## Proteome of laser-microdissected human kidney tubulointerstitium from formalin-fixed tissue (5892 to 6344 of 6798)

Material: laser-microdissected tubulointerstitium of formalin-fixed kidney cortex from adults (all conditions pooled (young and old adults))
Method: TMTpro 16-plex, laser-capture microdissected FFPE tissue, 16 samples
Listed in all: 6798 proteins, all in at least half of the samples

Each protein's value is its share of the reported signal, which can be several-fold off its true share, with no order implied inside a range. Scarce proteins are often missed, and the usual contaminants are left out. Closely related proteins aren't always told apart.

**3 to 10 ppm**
ATP-binding cassette sub-family C member 11 (ABCC11) [Q96J66]; Active breakpoint cluster region-related protein (ABR) [Q12979]; Uncharacterized aarF domain-containing protein kinase 5 (ADCK5) [Q3MIX3]; Adhesion G protein-coupled receptor A2 (ADGRA2) [Q96PE1]; Adipose-secreted signaling protein (ADISSP) [Q9GZN8]; ADP-ribosylhydrolase ARH1 (ADPRH) [P54922]; 1-acyl-sn-glycerol-3-phosphate acyltransferase beta (AGPAT2) [O15120]; 1-acyl-sn-glycerol-3-phosphate acyltransferase delta (AGPAT4) [Q9NRZ5]; Ferroptosis suppressor protein 1 (AIFM2) [Q9BRQ8]; Androgen-induced gene 1 protein (AIG1) [Q9NVV5]; RAC-gamma serine/threonine-protein kinase (AKT3) [Q9Y243]; Dol-P-Man:Man(5)GlcNAc(2)-PP-Dol alpha-1,3-mannosyltransferase (ALG3) [Q92685]; Amphiphysin (AMPH) [P49418]; Anaphase-promoting complex subunit 7 (ANAPC7) [Q9UJX3]; Angiopoietin-related protein 3 (ANGPTL3) [Q9Y5C1]; Serine/threonine-protein phosphatase 6 regulatory ankyrin repeat subunit B (ANKRD44) [Q8N8A2].
AP-1 complex subunit sigma-3 (AP1S3) [Q96PC3]; AP-4 complex subunit beta-1 (AP4B1) [Q9Y6B7]; AP-5 complex subunit sigma-1 (AP5S1) [Q9NUS5]; Rho GTPase-activating protein 21 (ARHGAP21) [Q5T5U3]; ADP-ribosylation factor-like protein 2-binding protein (ARL2BP) [Q9Y2Y0]; ADP-ribosylation factor-like protein 6-interacting protein 6 (ARL6IP6) [Q8N6S5]; Arrestin domain-containing protein 1 (ARRDC1) [Q8N5I2]; ASNSD1 upstream open reading frame protein (ASDURF) [L0R819]; 60 kDa lysophospholipase (ASPG) [Q86U10]; Sarcoplasmic/endoplasmic reticulum calcium ATPase 1 (ATP2A1) [O14983]; Sarcoplasmic/endoplasmic reticulum calcium ATPase 3 (ATP2A3) [Q93084]; 5-azacytidine-induced protein 2 (AZI2) [Q9H6S1]; Azurocidin (AZU1) [P20160]; Beta-1,3-galactosyltransferase 6 (B3GALT6) [Q96L58]; B9 domain-containing protein 1 (B9D1) [Q9UPM9]; BBSome complex member BBS1 (BBS1) [Q8NFJ9].
HMG box transcription factor BBX (BBX) [Q8WY36]; Apoptosis regulator Bcl-2 (BCL2) [P10415]; Bcl-2-like protein 2 (BCL2L2) [Q92843]; BET1-like protein (BET1L) [Q9NYM9]; BH3-interacting domain death agonist (BID) [P55957]; Baculoviral IAP repeat-containing protein 2 (BIRC2) [Q13490]; Biogenesis of lysosome-related organelles complex 1 subunit 5 (BLOC1S5) [Q8TDH9]; Bridge-like lipid transfer protein family member 3B (BLTP3B) [A0JNW5]; Serine/threonine-protein kinase B-raf (BRAF) [P15056]; Bromodomain-containing protein 2 (BRD2) [P25440]; Bromodomain-containing protein 8 (BRD8) [Q9H0E9]; 18S rRNA (guanine-N(7))-methyltransferase (BUD23) [O43709]; C1GALT1-specific chaperone 1 (C1GALT1C1) [Q96EU7]; Caspase activity and apoptosis inhibitor 1 (CAAP1) [Q9H8G2]; Calcium channel flower homolog (CACFD1) [Q9UGQ2]; Calcium homeostasis modulator protein 5 (CALHM5) [Q8N5C1].
Calcium/calmodulin-dependent protein kinase type IV (CAMK4/RIPK2) [Q16566]; Calcium/calmodulin-dependent protein kinase kinase 2 (CAMKK2) [Q96RR4]; Protein CASC3 (CASC3) [O15234]; Cytosolic arginine sensor for mTORC1 subunit 1 (CASTOR1) [Q8WTX7]; Coiled-coil domain-containing protein 186 (CCDC186) [Q7Z3E2]; Coiled-coil domain-containing protein 28A (CCDC28A) [Q8IWP9]; Centrosomal protein CCDC61 (CCDC61) [Q9Y6R9]; ADP-ribosyl cyclase/cyclic ADP-ribose hydrolase 1 (CD38) [P28907]; Lymphocyte function-associated antigen 3 (CD58) [P19256]; CD82 antigen (CD82) [P27701]; Cytidine deaminase (CDA) [P32320]; Centromere protein F (CENPF) [P49454]; Centrosomal protein 43 (CEP43) [O95684]; Centrosomal protein of 44 kDa (CEP44) [Q9C0F1]; Cilia- and flagella-associated protein 298 (CFAP298) [P57076]; Cilia- and flagella-associated protein 36 (CFAP36) [Q96G28].
Coiled-coil-helix-coiled-coil-helix domain-containing protein 7 (CHCHD7) [Q9BUK0]; Chromodomain-helicase-DNA-binding protein 1-like (CHD1L) [Q86WJ1]; Cytosolic iron-sulfur assembly component 2A (CIAO2A) [Q9H5X1]; H(+)/Cl(-) exchange transporter 3 (CLCN3) [P51790]; Polyribonucleotide 5'-hydroxyl-kinase Clp1 (CLP1) [Q92989]; CCR4-NOT transcription complex subunit 2 (CNOT2) [Q9NZN8]; Centrobin (CNTROB) [Q8N137]; Coilin (COIL) [P38432]; Collagen alpha-1(XI) chain (COL11A1) [P12107]; Cytochrome c oxidase assembly protein COX18, mitochondrial (COX18) [Q8N8Q8]; Cytoplasmic polyadenylation element-binding protein 4 (CPEB4) [Q17RY0]; Complement receptor type 1 (CR1/CR1L) [P17927]; Death domain-containing protein CRADD (CRADD) [P78560]; Corticotropin-releasing factor-binding protein (CRHBP) [P24387]; Cytokine receptor-like factor 3 (CRLF3) [Q8IUI8]; C-reactive protein (CRP) [P02741].
CREB-regulated transcription coactivator 2 (CRTC2) [Q53ET0]; Cysteine sulfinic acid decarboxylase (CSAD) [Q9Y600]; Cold shock domain-containing protein C2 (CSDC2) [Q9Y534]; Cleavage stimulation factor subunit 2 tau variant (CSTF2T) [Q9H0L4]; Cardiotrophin-1 (CTF1) [Q16619]; Cullin-9 (CUL9) [Q8IWT3]; Cytochrome b-245 light chain (CYBA) [P13498]; Cytochrome P450 4F3 (CYP4F3) [Q08477]; Cytochrome P450 4X1 (CYP4X1) [Q8N118]; Cystin-1 (CYS1) [Q717R9]; Disheveled-associated activator of morphogenesis 2 (DAAM2) [Q86T65]; Dachshund homolog 1 (DACH1/DACH2) [Q9UI36]; Death-associated protein kinase 1 (DAPK1) [P53355]; mRNA-decapping enzyme 1A (DCP1A) [Q9NPI6]; Dendrin (DDN) [O94850]; Probable ATP-dependent RNA helicase DDX43 (DDX43) [Q9NXZ2].
Deoxyhypusine synthase (DHPS) [P49366]; Dedicator of cytokinesis protein 4 (DOCK4) [Q8N1I0]; Dystrobrevin alpha (DTNA) [Q9Y4J8]; RNA/RNP complex-1-interacting phosphatase (DUSP11) [O75319]; Dual specificity protein phosphatase 12 (DUSP12) [Q9UNI6]; Segment polarity protein dishevelled homolog DVL-2 (DVL2) [O14641]; Segment polarity protein dishevelled homolog DVL-3 (DVL3) [Q92997]; Extracellular matrix protein 2 (ECM2) [O94769]; ER degradation-enhancing alpha-mannosidase-like protein 3 (EDEM3) [Q9BZQ6]; Etoposide-induced protein 2.4 homolog (EI24) [O14681]; Eukaryotic translation initiation factor 4E-binding protein 1 (EIF4EBP1) [Q13541]; Elongator complex protein 4 (ELP4) [Q96EB1]; Ribosomal RNA small subunit methyltransferase NEP1 (EMG1) [Q92979]; EMILIN-3 (EMILIN3) [Q9NT22]; Band 4.1-like protein 4B (EPB41L4B) [Q9H329]; Ectopic P granules protein 5 homolog (EPG5) [Q9HCE0].
Receptor tyrosine-protein kinase erbB-3 (ERBB3) [P21860]; General transcription and DNA repair factor IIH helicase/translocase subunit XPB (ERCC3) [P19447]; Splicing factor ESS-2 homolog (ESS2) [Q96DF8]; Electron transfer flavoprotein beta subunit lysine methyltransferase (ETFBKMT) [Q8IXQ9]; Ethanolamine kinase 2 (ETNK2) [Q9NVF9]; Nuclease EXOG, mitochondrial (EXOG) [Q9Y2C4]; Exosome complex component RRP46 (EXOSC5) [Q9NQT4]; Coagulation factor VII (F7) [P08709]; Protein FAM118B (FAM118B) [Q9BPY3]; Glycosaminoglycan xylosylkinase (FAM20B) [O75063]; FAST kinase domain-containing protein 3, mitochondrial (FASTKD3) [Q14CZ7]; F-box/LRR-repeat protein 15 (FBXL15) [Q9H469]; F-box only protein 30 (FBXO30) [Q8TB52]; F-box/WD repeat-containing protein 9 (FBXW9) [Q5XUX1]; Squalene synthase (FDFT1) [P37268]; Peptidyl-prolyl cis-trans isomerase FKBP10 (FKBP10) [Q96AY3].
Formin-binding protein 4 (FNBP4) [Q8N3X1]; Frizzled-6 (FZD6) [O60353]; Polypeptide N-acetylgalactosaminyltransferase 4 (GALNT4) [Q8N4A0]; Gem-associated protein 4 (GEMIN4) [P57678]; Glutathione hydrolase 6 (GGT6) [Q6P531]; GTPase IMAP family member 5 (GIMAP5) [Q96F15]; PDZ domain-containing protein GIPC3 (GIPC3) [Q8TF64]; Glycosylated lysosomal membrane protein (GLMP) [Q8WWB7]; Guanine nucleotide-binding protein G(I)/G(S)/G(O) subunit gamma-11 (GNG11/GNGT1) [P61952]; Nucleolar GTP-binding protein 2 (GNL2) [Q13823]; Guanine nucleotide-binding protein-like 3-like protein (GNL3L) [Q9NVN8]; Dihydroxyacetone phosphate acyltransferase (GNPAT) [O15228]; Eukaryotic peptide chain release factor GTP-binding subunit ERF3B (GSPT2) [Q8IYD1]; General transcription factor IIH subunit 4 (GTF2H4) [Q92759]; GTP-binding protein 8 (GTPBP8) [Q8N3Z3]; Glucoside xylosyltransferase 1 (GXYLT1) [Q4G148].
Glycophorin-C (GYPC/CNTNAP2) [P04921]; Histone H2A type 2-B (H2AC21) [Q8IUE6]; Histone acetyltransferase type B catalytic subunit (HAT1) [O14929]; Polyamine deacetylase HDAC10 (HDAC10) [Q969S8]; Histone deacetylase 4 (HDAC4) [P56524]; HEAT repeat-containing protein 5A (HEATR5A) [Q86XA9]; Hepatocyte growth factor activator serine protease (HGFAC) [Q04756]; HIRA-interacting protein 3 (HIRIP3) [Q9BW71]; HLA class I histocompatibility antigen, alpha chain E (HLA-E) [P13747]; Biotin--protein ligase (HLCS) [P50747]; Helicase-like transcription factor (HLTF) [Q14527]; High mobility group protein 20A (HMG20A) [Q9NP66]; BLOC-2 complex member HPS3 (HPS3) [Q969F9]; GTPase HRas (HRAS) [P01112]; Heparan sulfate 2-O-sulfotransferase 1 (HS2ST1) [Q7LGA3]; Heat shock 70 kDa protein 13 (HSPA13) [P48723].
Intraflagellar transport protein 43 homolog (IFT43) [Q96FT9]; Intraflagellar transport protein 74 homolog (IFT74) [Q96LB3]; Immunoglobulin heavy variable 2-26 (IGHV2-26) [A0A0B4J1V2]; Probable non-functional immunoglobulin heavy variable 3-38 (IGHV3-38) [A0A0C4DH36]; Immunoglobulin lambda variable 1-51 (IGLV1-51) [P01701]; Immunoglobulin lambda variable 3-9 (IGLV3-9) [A0A075B6K5]; Immunoglobulin superfamily member 3 (IGSF3) [O75054]; SOSS complex subunit C (INIP) [Q9NRY2]; Inositol polyphosphate-4-phosphatase type I A (INPP4A) [Q96PE3]; Integrator complex subunit 8 (INTS8) [Q75QN2]; IQ calmodulin-binding motif-containing protein 1 (IQCB1) [Q15051]; Interleukin-1 receptor-associated kinase 1 (IRAK1) [P51617]; Interleukin-1 receptor-associated kinase 4 (IRAK4) [Q9NWZ3]; Integrin alpha-11 (ITGA11) [Q9UKX5]; Integrin alpha-9 (ITGA9) [Q13797]; Junctional adhesion molecule C (JAM3) [Q9BX67].
Kazrin (KAZN) [Q674X7]; E3 ubiquitin-protein ligase KCMF1 (KCMF1) [Q9P0J7]; Uncharacterized protein KIAA1143 (KIAA1143) [Q96AT1]; Kinesin-like protein KIF16B (KIF16B) [Q96L93]; Klotho (KL) [Q9UEF7]; Kinesin light chain 3 (KLC3) [Q6P597]; EKC/KEOPS complex subunit LAGE3 (LAGE3) [Q14657]; Laminin subunit alpha-3 (LAMA3) [Q16787]; Protein LIAT1 (LIAT1) [Q6ZQX7]; LIM and senescent cell antigen-like-containing domain protein 2 (LIMS2) [Q7Z4I7]; G-protein coupled receptor-associated protein LMBRD2 (LMBRD2) [Q68DH5]; Leucine-rich repeat-containing protein 58 (LRRC58) [Q96CX6]; LYR motif-containing protein 2 (LYRM2) [Q9NU23]; Lymphatic vessel endothelial hyaluronic acid receptor 1 (LYVE1) [Q9Y5Y7]; MAP kinase-activating death domain protein (MADD) [Q8WXG6]; E3 ubiquitin-protein transferase MAEA (MAEA) [Q7L5Y9].
Microtubule-associated protein 1A (MAP1A) [P78559]; Mitogen-activated protein kinase kinase kinase 20 (MAP3K20) [Q9NYL2]; MARCKS-related protein (MARCKSL1) [P49006]; Myoglobin (MB) [P02144]; Metallo-beta-lactamase domain-containing protein 1 (MBLAC1) [A4D2B0]; Membrane-bound glycerophospholipid O-acyltransferase 2 (MBOAT2) [Q6ZWT7]; DNA replication licensing factor MCM5 (MCM5) [P33992]; Mediator of RNA polymerase II transcription subunit 16 (MED16) [Q9Y2X0]; Mediator of RNA polymerase II transcription subunit 23 (MED23) [Q9ULK4]; Microfibrillar-associated protein 5 (MFAP5) [Q13361]; E3 ubiquitin-protein ligase Midline-1 (MID1) [O15344]; Mesoderm induction early response protein 1 (MIER1) [Q8N108]; Mitoguardin 1 (MIGA1) [Q8NAN2]; Ubiquitin carboxyl-terminal hydrolase MINDY-2 (MINDY2) [Q8NBR6]; Carbohydrate-responsive element-binding protein (MLXIPL) [Q9NP71]; Protein MMP24OS (MMP24OS) [A0A0U1RRL7].
Matrix metalloproteinase-9 (MMP9) [P14780]; Vacuolar fusion protein MON1 homolog B (MON1B) [Q7L1V2]; MORC family CW-type zinc finger protein 1 (MORC1) [Q86VD1]; Mortality factor 4-like protein 2 (MORF4L2) [Q15014]; Mitochondrial pyruvate carrier 1 (MPC1) [Q9Y5U8]; Ras-related protein M-Ras (MRAS) [O14807]; rRNA methyltransferase 2, mitochondrial (MRM2) [Q9UI43]; Large ribosomal subunit protein bL35m (MRPL35) [Q9NZE8]; Metallothionein-1E (MT1E) [P04732]; Metallothionein-1F (MT1F) [P04733]; Metastasis-associated protein MTA3 (MTA3) [Q9BTC8]; Mitochondrial ribosome-associated GTPase 2 (MTG2) [Q9H4K7]; Marginal zone B- and B1-cell-specific protein (MZB1) [Q8WU39]; Mitotic-spindle organizing protein 2B (MZT2B/MZT2A) [Q6NZ67]; NEDD4-binding protein 1 (N4BP1) [O75113]; N-alpha-acetyltransferase 25, NatB auxiliary subunit (NAA25) [Q14CX7].
N-alpha-acetyltransferase 30 (NAA30) [Q147X3]; SOSS complex subunit B1 (NABP2) [Q9BQ15]; N-acetylglutamate synthase, mitochondrial (NAGS) [Q8N159]; Neurobeachin (NBEA) [Q8NFP9]; F-box only protein 50 (NCCRP1) [Q6ZVX7]; Neutrophil cytosol factor 4 (NCF4) [Q15080]; Nuclear receptor coactivator 1 (NCOA1) [Q15788]; Neuronal calcium sensor 1 (NCS1) [P62166]; Protein NDRG3 (NDRG3) [Q9UGV2]; Nectin-1 (NECTIN1) [Q15223]; Nuclear factor 1 B-type (NFIB) [O00712]; NF-kappa-B inhibitor beta (NFKBIB) [Q15653]; Actin remodeling regulator NHS (NHS) [Q6T4R5]; MKI67 FHA domain-interacting nucleolar phosphoprotein (NIFK) [Q9BYG3]; N-myc-interactor (NMI) [Q13287]; Nucleolar complex protein 4 homolog (NOC4L) [Q9BVI4].
U3 small nucleolar RNA-associated protein NOL7 (NOL7) [Q9UMY1]; Ribosome biogenesis protein NOP53 (NOP53) [Q9NZM5]; Nitric oxide synthase-interacting protein (NOSIP) [Q9Y314]; Atrial natriuretic peptide receptor 3 (NPR3) [P17342]; Nuclear exosome regulator NRDE2 (NRDE2) [Q9H7Z3]; Nucleoredoxin (NXN) [Q6DKJ4]; 2'-5'-oligoadenylate synthase 2 (OAS2) [P29728]; Outer dense fiber protein 2 (ODF2) [Q5BJF6]; Osteopetrosis-associated transmembrane protein 1 (OSTM1) [Q86WC4]; Oxidoreductase-like domain-containing protein 1 (OXLD1) [Q5BKU9]; P2X purinoceptor 4 (P2RX4) [Q99571]; Paladin (PALD1) [Q9ULE6]; Peroxisomal N(1)-acetyl-spermine/spermidine oxidase (PAOX) [Q6QHF9]; Poly(ADP-ribose) glycohydrolase (PARG) [Q86W56]; ProSAAS (PCSK1N) [Q9UHG2]; Retinal rod rhodopsin-sensitive cGMP 3',5'-cyclic phosphodiesterase subunit delta (PDE6D) [O43924].
[Pyruvate dehydrogenase (acetyl-transferring)] kinase isozyme 4, mitochondrial (PDK4) [Q16654]; Protein PET100 homolog, mitochondrial (PET100) [P0DJ07]; Peroxisome biogenesis factor 2 (PEX2) [P28328]; Platelet factor 4 variant (PF4V1/PF4) [P10720]; CDP-diacylglycerol--glycerol-3-phosphate 3-phosphatidyltransferase, mitochondrial (PGS1) [Q32NB8]; Lysine-specific demethylase PHF2 (PHF2/PHF8) [O75151]; PHD finger protein 6 (PHF6) [Q8IWS0]; GPI ethanolamine phosphate transferase 2, catalytic subunit (PIGG) [Q5H8A4]; 1-phosphatidylinositol 3-phosphate 5-kinase (PIKFYVE) [Q9Y2I7]; Type 1 phosphatidylinositol 4,5-bisphosphate 4-phosphatase (PIP4P1) [Q86T03]; Inactive phospholipase C-like protein 2 (PLCL2) [Q9UPR0]; PI-PLC X domain-containing protein 3 (PLCXD3) [Q63HM9]; Phospholipase D2 (PLD2) [O14939]; Pleckstrin homology domain-containing family M member 2 (PLEKHM2) [Q8IWE5]; Perilipin-4 (PLIN4) [Q96Q06]; Perilipin-5 (PLIN5) [Q00G26].
Phospholipid scramblase 3 (PLSCR3) [Q9NRY6]; Patatin-like phospholipase domain-containing protein 4 (PNPLA4) [P41247]; DNA polymerase delta catalytic subunit (POLD1) [P28340]; Protein O-linked-mannose beta-1,4-N-acetylglucosaminyltransferase 2 (POMGNT2) [Q8NAT1]; Protein phosphatase 1L (PPM1L) [Q5SGD2]; Protein phosphatase 1 regulatory subunit 3D (PPP1R3D) [O95685]; Protein phosphatase 1 regulatory subunit 3G (PPP1R3G) [B7ZBB8]; Serine/threonine-protein phosphatase 2A 65 kDa regulatory subunit A beta isoform (PPP2R1B) [P30154]; Serine/threonine-protein phosphatase 2B catalytic subunit gamma isoform (PPP3CC) [P48454]; PRA1 family protein 2 (PRAF2) [O60831]; Proline-rich protein PRCC (PRCC) [Q92733]; Prominin-1 (PROM1) [O43490]; Proteasome activator complex subunit 4 (PSME4) [Q14997]; Protein prenyltransferase alpha subunit repeat-containing protein 1 (PTAR1) [Q7Z6K3]; Receptor-type tyrosine-protein phosphatase O (PTPRO/PTPRB) [Q16827]; Receptor-type tyrosine-protein phosphatase U (PTPRU) [Q92729].
6-pyruvoyl tetrahydrobiopterin synthase (PTS) [Q03393]; Pentraxin-related protein PTX3 (PTX3) [P26022]; Pumilio homolog 2 (PUM2) [Q8TB72]; Pseudouridylate synthase 7 homolog (PUS7) [Q96PZ0]; PX domain-containing protein kinase-like protein (PXK) [Q7Z7A4]; Glutaminyl-peptide cyclotransferase-like protein (QPCTL) [Q9NXS2]; Ras-related protein Rab-28 (RAB28) [P51157]; Ras-related protein Rab-6B (RAB6B) [Q9NRW1]; Rab9 effector protein with kelch motifs (RABEPK) [Q7Z6M1]; Rab-like protein 2B (RABL2B/RABL2A) [Q9UNT1]; RNA-binding Raly-like protein (RALYL) [Q86SE5]; Ran-binding protein 10 (RANBP10) [Q6VN20]; Rap guanine nucleotide exchange factor 1 (RAPGEF1) [Q13905]; Rap guanine nucleotide exchange factor 2 (RAPGEF2) [Q9Y4G8]; Ras GTPase-activating protein 1 (RASA1) [P20936]; Ras GTPase-activating protein 2 (RASA2) [Q15283].
Putative RNA-binding protein 15B (RBM15B) [Q8NDT2]; Arginine-glutamic acid dipeptide repeats protein (RERE) [Q9P2R6]; Resistin (RETN) [Q9HD89]; Replication factor C subunit 3 (RFC3) [P40938]; Man(5)GlcNAc(2)-PP-dolichol translocation protein RFT1 (RFT1) [Q96AA3]; Inactive rhomboid protein 1 (RHBDF1) [Q96CC6]; Ammonium transporter Rh type C (RHCG) [Q9UBD6]; Rho-related GTP-binding protein RhoF (RHOF) [Q9HBH0]; RILP-like protein 1 (RILPL1) [Q5EBL4]; E3 ubiquitin-protein transferase RMND5A (RMND5A) [Q9H871]; Eosinophil cationic protein (RNASE3) [P12724]; E3 ubiquitin-protein ligase RNF185 (RNF185) [Q96GF1]; E3 ubiquitin-protein ligase RNF220 (RNF220) [Q5VTB9]; Pseudouridylate synthase RPUSD2 (RPUSD2) [Q8IZ73]; Protein S100-B (S100B) [P04271]; Histone deacetylase complex subunit SAP130 (SAP130) [Q9H0E3].
Short coiled-coil protein (SCOC) [Q9UIL1]; Protein transport protein Sec61 subunit gamma (SEC61G) [P60059]; Selenocysteine insertion sequence-binding protein 2-like (SECISBP2L) [Q93073]; Semaphorin-4B (SEMA4B) [Q9NPR2]; SET domain-containing protein 9 (SETD9) [Q8NE22]; Splicing factor 3B subunit 5 (SF3B5) [Q9BWJ5]; Splicing factor, suppressor of white-apricot homolog (SFSWAP) [Q12872]; Sphingosine-1-phosphate phosphatase 1 (SGPP1) [Q9BX95]; SH2B adapter protein 1 (SH2B1) [Q9NRF2]; E3 ubiquitin-protein ligase SH3RF1 (SH3RF1/SH3RF3) [Q7Z6J0]; Signal-induced proliferation-associated protein 1 (SIPA1) [Q96FS4]; Urea transporter 1 (SLC14A1) [Q13336]; Solute carrier family 15 member 4 (SLC15A4) [Q8N697]; Monocarboxylate transporter 4 (SLC16A3) [O15427]; Monocarboxylate transporter 5 (SLC16A4) [O15374]; Solute carrier family 25 member 36 (SLC25A36) [Q96CQ1].
Proton myo-inositol cotransporter (SLC2A13) [Q96QE2]; Solute carrier family 35 member F6 (SLC35F6) [Q8N357]; Zinc transporter ZIP10 (SLC39A10) [Q9ULF5]; Sodium/myo-inositol cotransporter 2 (SLC5A11) [Q8WWX8]; Solute carrier family 66 member 2 (SLC66A2) [Q8N2U9]; Sodium- and chloride-dependent betaine transporter (SLC6A12) [P48065]; Slit homolog 3 protein (SLIT3) [O75094]; SWI/SNF complex subunit SMARCC1 (SMARCC1) [Q92922]; Serine/threonine-protein kinase SMG1 (SMG1) [Q96Q15]; Small integral membrane protein 12 (SMIM12) [Q96EX1]; Histone-lysine N-methyltransferase SMYD3 (SMYD3) [Q9H7B4]; Sorting nexin-11 (SNX11) [Q9Y5W9]; Sterol O-acyltransferase 1 (SOAT1) [P35610]; Protein spinster homolog 1 (SPNS1) [Q9H2V7]; Sulfiredoxin-1 (SRXN1) [Q9BYN0]; Cohesin subunit SA-1 (STAG1) [Q8WVM7].
StAR-related lipid transfer protein 13 (STARD13) [Q9Y3M8]; STARD3 N-terminal-like protein (STARD3NL) [O95772]; Signal transducer and activator of transcription 5A (STAT5A) [P42229]; Starch-binding domain-containing protein 1 (STBD1) [O95210]; Serine/threonine-protein kinase 25 (STK25) [O00506]; Stathmin-2 (STMN2) [Q93045]; STE20-related kinase adapter protein alpha (STRADA) [Q7RTN6]; Syntaxin-10 (STX10) [O60499]; Extracellular sulfatase Sulf-1 (SULF1) [Q8IWU6]; Protein SYS1 homolog (SYS1) [Q8N2H4]; Transcription initiation factor TFIID subunit 4 (TAF4) [O00268]; TAF6-like RNA polymerase II p300/CBP-associated factor-associated factor 65 kDa subunit 6L (TAF6L) [Q9Y6J9]; Protein TASOR (TASOR) [Q9UK61]; TBC1 domain family member 2A (TBC1D2) [Q9BYX2]; TRPM8 channel-associated factor 1 (TCAF1) [Q9Y4C2]; Tudor and KH domain-containing protein (TDRKH) [Q9Y2W6].
Angiopoietin-1 receptor (TEK) [Q02763]; Transcription factor AP-2-alpha (TFAP2A/TFAP2B/TFAP2E) [P05549]; Transcription factor CP2-like protein 1 (TFCP2L1) [Q9NZI6]; Transforming growth factor beta receptor type 3 (TGFBR3) [Q03167]; Tyrosine 3-monooxygenase (TH) [P07101]; tRNA (32-2'-O)-methyltransferase regulator THADA (THADA) [Q6YHU6]; Peroxynitrite isomerase THAP4 (THAP4) [Q8WY91]; Fructose-2,6-bisphosphatase TIGAR (TIGAR) [Q9NQ88]; Tight junction-associated protein 1 (TJAP1) [Q5JTD0]; Transmembrane protein 102 (TMEM102) [Q8N9M5]; Transmembrane protein 128 (TMEM128) [Q5BJH2]; Transmembrane protein 132E (TMEM132E) [Q6IEE7]; Transmembrane protein 134 (TMEM134) [Q9H6X4]; Transmembrane protein 141 (TMEM141) [Q96I45]; Transmembrane protein 176B (TMEM176B) [Q3YBM2]; Transmembrane protein 177 (TMEM177) [Q53S58].
Transmembrane protein 19 (TMEM19) [Q96HH6]; Transmembrane protein 201 (TMEM201) [Q5SNT2]; Transmembrane protein 208 (TMEM208) [Q9BTX3]; Transmembrane protein 223 (TMEM223) [A0PJW6]; Transmembrane protein 41A (TMEM41A) [Q96HV5]; Mechanosensitive cation channel TMEM63B (TMEM63B) [Q5T3F8]; Sigma intracellular receptor 2 (TMEM97) [Q5BJF2]; Transmembrane and immunoglobulin domain-containing protein 1 (TMIGD1) [Q6UXZ0]; Target of EGR1 protein 1 (TOE1) [Q96GM8]; Mitochondrial import receptor subunit TOM40B (TOMM40L) [Q969M1]; TOX high mobility group box family member 4 (TOX4) [O94842]; Thiamine pyrophosphokinase 1 (TPK1) [Q9H3S4]; EKC/KEOPS complex subunit TPRKB (TPRKB) [Q9Y3C4]; Protein-tyrosine sulfotransferase 2 (TPST2) [O60704]; TNF receptor-associated factor 2 (TRAF2) [Q12933]; TNF receptor-associated factor 6 (TRAF6) [Q9Y4K3].
Trafficking protein particle complex subunit 1 (TRAPPC1) [Q9Y5R8]; Trafficking protein particle complex subunit 2 (TRAPPC2/TRAPPC2B) [P0DI81]; E3 ubiquitin-protein ligase TRIM15 (TRIM15) [Q9C019]; E3 ubiquitin-protein ligase TRIM65 (TRIM65) [Q6PJ69]; tRNA (guanine(26)-N(2))-dimethyltransferase (TRMT1) [Q9NXH9]; tRNA (adenine(58)-N(1))-methyltransferase non-catalytic subunit TRM6 (TRMT6) [Q9UJA5]; tRNA (adenine(58)-N(1))-methyltransferase catalytic subunit TRMT61A (TRMT61A) [Q96FX7]; TSC22 domain family protein 1 (TSC22D1) [Q15714]; tRNA-splicing endonuclease subunit Sen34 (TSEN34) [Q9BSV6]; Protein tweety homolog 3 (TTYH3) [Q9C0H2]; Gamma-tubulin complex component 4 (TUBGCP4) [Q9UGJ1]; Tumor suppressor candidate 2 (TUSC2) [O75896]; Thioredoxin-interacting protein (TXNIP) [Q9H3M7]; Peroxisomal leader peptide-processing protease (TYSND1) [Q2T9J0]; Ubiquitin-conjugating enzyme E2 G1 (UBE2G1) [P62253]; Ubiquitin-conjugating enzyme E2 Q1 (UBE2Q1) [Q7Z7E8].
Ubiquitin-like protein 3 (UBL3) [O95164]; UBX domain-containing protein 2B (UBXN2B) [Q14CS0]; E3 ubiquitin-protein ligase UHRF2 (UHRF2) [Q96PU4]; UNC5C-like protein (UNC5CL) [Q8IV45]; Up-regulator of cell proliferation (URGCP) [Q8TCY9]; Ubiquitin carboxyl-terminal hydrolase 11 (USP11) [P51784]; Ubiquitin carboxyl-terminal hydrolase 12 (USP12/USP46) [O75317]; Vesicle-associated membrane protein 5 (VAMP5) [O95183]; Guanine nucleotide exchange factor VAV3 (VAV3) [Q9UKW4]; Vascular endothelial zinc finger 1 (VEZF1) [Q14119]; Vacuolar ATPase assembly protein VMA12 (VMA12) [Q8N511]; Actin-binding protein WASF3 (WASF3) [Q9UPY6]; WD repeat-containing protein 46 (WDR46) [O15213]; WD repeat-containing protein 55 (WDR55) [Q9H6Y2]; WD repeat-containing protein 70 (WDR70) [Q9NW82]; WD repeat-containing protein 87 (WDR87) [Q6ZQQ6].
WAP four-disulfide core domain protein 2 (WFDC2) [Q14508]; WD repeat domain phosphoinositide-interacting protein 1 (WIPI1) [Q5MNZ9]; Telomerase Cajal body protein 1 (WRAP53) [Q9BUR4]; Protein WWC2 (WWC2) [Q6AWC2]; NEDD4-like E3 ubiquitin-protein ligase WWP2 (WWP2) [O00308]; X-ray radiation resistance-associated protein 1 (XRRA1) [Q6P2D8]; Protein YIPF5 (YIPF5) [Q969M3]; Splicing factor YJU2 (YJU2) [Q9BW85]; Ubiquitin thioesterase OTU1 (YOD1) [Q5VVQ6]; YTH domain-containing protein 1 (YTHDC1) [Q96MU7]; Zinc finger CCHC domain-containing protein 17 (ZCCHC17) [Q9NP64]; Protein zer-1 homolog (ZER1) [Q7Z7L7]; mRNA decay activator protein ZFP36L2 (ZFP36L2) [P47974]; Zinc finger protein-like 1 (ZFPL1) [O95159]; Zinc finger FYVE domain-containing protein 26 (ZFYVE26) [Q68DK2]; Zinc finger MIZ domain-containing protein 1 (ZMIZ1/ZMIZ2) [Q9ULJ6].
Zinc finger MYND domain-containing protein 11 (ZMYND11) [Q15326]; Zinc finger protein 14 (ZNF14/ZNF79/ZNF572) [P17017]; Zinc finger protein 428 (ZNF428) [Q96B54]; Zinc finger protein 768 (ZNF768) [Q9H5H4]; Zinc finger protein 830 (ZNF830) [Q96NB3].